== PF3D7_0310700 (Trafficking protein particle complex subunit) in Plasmodium falciparum ==

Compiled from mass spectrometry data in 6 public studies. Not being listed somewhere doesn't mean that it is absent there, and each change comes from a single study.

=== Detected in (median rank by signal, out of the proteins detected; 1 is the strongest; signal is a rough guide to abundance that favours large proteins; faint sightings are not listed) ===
- gametocytes  rank 1500 of 4300 (1 study)
- asexual blood stage (Plasmodium falciparum with Homo sapiens)  rank 1800 of 5900 (1 study)
- stage V gametocytes  rank 1300 of 2300 (1 study)
- cultured cells  rank 1800 of 3800 (2 studies, 1700 to 1900)
- cultured cells (Plasmodium falciparum with Homo sapiens)  rank 1600 of 2600 (1 study)

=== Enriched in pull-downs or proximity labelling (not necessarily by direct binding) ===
- PfSAMS-GFP-BirA pull-down vs wild-type NF54 control pull-down [streptavidin pull-downs from schizont-stage Plasmodium falciparum NF54 parasites cultured in human erythrocytes]: quantified only in PfSAMS BioID (n=3)